## PE O-18:0_16:0

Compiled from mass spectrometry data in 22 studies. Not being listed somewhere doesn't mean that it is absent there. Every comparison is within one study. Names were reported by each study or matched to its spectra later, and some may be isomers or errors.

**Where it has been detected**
- liver (Mus musculus); 3 studies
- MIA PaCa-2 cells (Homo sapiens); 2 studies
- bone marrow-derived macrophages (Mus musculus); 2 studies
- basal ganglia (Mus musculus); 2 studies
- cerebellum (Mus musculus); 2 studies
- cerebral cortex (Mus musculus); 2 studies
- hippocampus (Mus musculus); 2 studies
- hypothalamus (Mus musculus); 2 studies
- medulla (Mus musculus); 2 studies
- midbrain (Mus musculus); 2 studies
- pons (Mus musculus); 2 studies
- thalamus (Mus musculus); 2 studies
- 1771 cells (Canis lupus familiaris); 1 study
- Abram cells (Canis lupus familiaris); 1 study
- Angus cells (Canis lupus familiaris); 1 study
- Bliley cells (Canis lupus familiaris); 1 study
- C2 cells (Canis lupus familiaris); 1 study
- CML10C2 cells (Canis lupus familiaris); 1 study
- CML6M cells (Canis lupus familiaris); 1 study
- CMT12 cells (Canis lupus familiaris); 1 study
- CMT27 cells (Canis lupus familiaris); 1 study
- CTAC cells (Canis lupus familiaris); 1 study
- Cindy-HSA cells (Canis lupus familiaris); 1 study
- D17 cells (Canis lupus familiaris); 1 study
- DH82 cells (Canis lupus familiaris); 1 study
- Den-HSA cells (Canis lupus familiaris); 1 study
- Gracie cells (Canis lupus familiaris); 1 study
- HMPOS cells (Canis lupus familiaris); 1 study
- Jones cells (Canis lupus familiaris); 1 study
- McKinley cells (Canis lupus familiaris); 1 study
- OS24 cells (Canis lupus familiaris); 1 study
- OSA8 cells (Canis lupus familiaris); 1 study
- PARKS cells (Canis lupus familiaris); 1 study
- SB cells (Canis lupus familiaris); 1 study
- Tyler1 cells (Canis lupus familiaris); 1 study
- Tyler2 cells (Canis lupus familiaris); 1 study
- skeletal muscle (Danio rerio); 1 study
- whole body (Haemonchus contortus); 1 study
- blood plasma (Homo sapiens); 1 study
- MCF-7 cells (Homo sapiens); 1 study
- T-47D cells (Homo sapiens); 1 study
- A549 cells (Homo sapiens); 1 study
- RCC4 cells (Homo sapiens); 1 study
- small intestine (Mus musculus); 1 study
- olfactory bulb (Mus musculus); 1 study
- bone marrow myeloid cells (Mus musculus); 1 study
- liver tumor (Mus musculus); 1 study
- spleen (Myotis lucifugus); 1 study
- spleen (Myotis lucifugus with Pseudogymnoascus destructans); 1 study
- white adipose tissue (Myotis lucifugus); 1 study

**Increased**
- acetylated LDL preload vs untreated, in bone marrow-derived macrophages from male C57BL/6J mice: 1.6-fold (n=4)
- TLR7 ligand (48 h) vs untreated, in bone marrow-derived macrophages from male C57BL/6J mice: 2.6-fold (n=4)
- TLR9 ligand (48 h) vs untreated, in bone marrow-derived macrophages from male C57BL/6J mice: 2.7-fold (n=4)
- TLR2 ligand (48 h) vs untreated, in bone marrow-derived macrophages differentiated in culture from C57BL/6J mice: 1.9-fold (n=4)
- TLR7 ligand (48 h) vs untreated, in bone marrow-derived macrophages differentiated in culture from C57BL/6J mice: 2.4-fold (n=4)
- TLR9 ligand (48 h) vs untreated, in bone marrow-derived macrophages differentiated in culture from C57BL/6J mice: 2.2-fold (n=4)
- TLR2 ligand (48 h) vs untreated, wild type, in bone marrow-derived macrophages from C57BL/6J mice: 1.6-fold (n=4)
- TLR2 ligand (48 h) vs untreated, in bone marrow-derived macrophages from C57BL/6J mice: 1.6-fold (n=4)
- TLR4 ligand (48 h) vs untreated, in bone marrow-derived macrophages from C57BL/6J mice: 1.5-fold (n=4)
- TLR7 ligand (48 h) vs untreated, in bone marrow-derived macrophages from C57BL/6J mice: 2-fold (n=4)
- TLR9 ligand (48 h) vs untreated, in bone marrow-derived macrophages from C57BL/6J mice: 1.8-fold (n=4)
- acute 1% CCl4 vs olive oil control, in liver of adult male mice: 1.8-fold (n=6)
- acute 5% CCl4 vs olive oil control, in liver of adult male mice: 2.1-fold (n=6)
- palbociclib (200 nM, 7 days) vs DMSO, in human T-47D breast cancer cells: 1.8-fold (n=4)

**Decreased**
- lauric acid-rich diet vs normal chow, both with vehicle, in plasma of female mice with experimental autoimmune encephalomyelitis: 2.2-fold (n=9)
- TLR3 ligand (48 h) vs untreated, in bone marrow-derived macrophages from male C57BL/6J mice: 1.7-fold (n=4)
- TLR3 ligand (48 h) vs no ligand, both preloaded with acetylated LDL, in bone marrow-derived macrophages from male C57BL/6J mice: 2.4-fold (n=4)
- TLR4 ligand (48 h) vs no ligand, both preloaded with acetylated LDL, in bone marrow-derived macrophages from male C57BL/6J mice: 2.5-fold (n=4)
- TLR3 ligand (48 h) vs untreated, wild type, in bone marrow-derived macrophages from C57BL/6J mice: 1.7-fold (n=3)
- TLR3 ligand (48 h) vs untreated, in bone marrow-derived macrophages from C57BL/6J mice: 2-fold (n=4)
- TLR3 ligand vs untreated, in bone marrow-derived macrophages from C57BL/6J mice, wild-type: 1.8-fold (n=4)
- TLR4 ligand plus interferon-gamma vs untreated, in IFNAR knockout cells, in bone marrow-derived macrophages from C57BL/6J mice, IFNAR knockout: 1.9-fold (n=4)
- LPS plus IFNγ vs untreated, in bone marrow-derived macrophages from mice: 6.4-fold (n=4)
- 3 days after induction of differentiation vs preadipocytes, in primary human subcutaneous white preadipocytes expanded in culture and differentiated into adipocytes: 2.4-fold (n=3)

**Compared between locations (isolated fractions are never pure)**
- olfactory bulb vs cerebral cortex, in brain regions of 92-week-old wild-type C57BL/6N mice: 2.4-fold lower (n=15)